## Central carbon metabolites in wild-type mouse bone marrow-derived macrophages

Bone marrow cells flushed from mouse femurs were grown for a week with M-CSF to give mature macrophages. The study is about how these cells shift their metabolism when they take on a reparative, wound-healing state, which can be induced with the cytokine IL-4. Cell extracts were made in cold methanol and water and analysed on a targeted ion-chromatography panel covering organic acids, sugar phosphates and nucleotides.

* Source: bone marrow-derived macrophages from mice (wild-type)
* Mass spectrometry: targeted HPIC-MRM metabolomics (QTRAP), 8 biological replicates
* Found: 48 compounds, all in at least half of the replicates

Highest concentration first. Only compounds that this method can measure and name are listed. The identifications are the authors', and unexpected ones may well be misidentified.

1. Lactic acid
2. Citric acid
3. Succinic acid
4. Malic acid
5. ADP
6. Fumaric acid
7. Glycerol 3-phosphate
8. 3-Phosphoglyceric acid
9. GDP
10. ATP — detected in 6 of 8
11. Ribose 5-phosphate
12. 2-Hydroxyglutaric acid
13. Gluconic acid
14. Pyruvic acid
15. Glucose 6-phosphate
16. Sedoheptulose 7-phosphate
17. GTP
18. Phosphoenolpyruvic acid
19. 6-Phosphogluconic acid
20. Fructose 1,6-bisphosphate — detected in 7 of 8
21. FMN
22. Fructose 6-phosphate
23. Erythrose 4-phosphate — detected in 6 of 8
24. 4-Hydroxyphenylpyruvic acid
25. Hippuric acid
26. Mannose 6-phosphate
27. Indoleacetic acid
28. cis-Aconitic acid
29. Glyoxylic acid
30. Homogentisic acid
31. Quinolinic acid
32. Picolinic acid
33. Glyceric acid
34. FAD
35. Glycolic acid
36. 2-Oxoglutaric acid
37. Glucuronic acid
38. Cysteic acid
39. Methylmalonic acid
40. Dihydroxyacetone phosphate — detected in 6 of 8
41. 3-Methyl-2-oxobutanoic acid
42. Glucaric acid
43. Orotic acid
44. Maleic acid
45. cAMP
46. Ureidopropionic acid
47. 2-Isopropylmalic acid
48. Mevalonic acid

Lactic acid leads the list, followed by the TCA cycle acids citrate, succinate and malate, which fits cultured macrophages relying heavily on glycolysis while running the TCA cycle.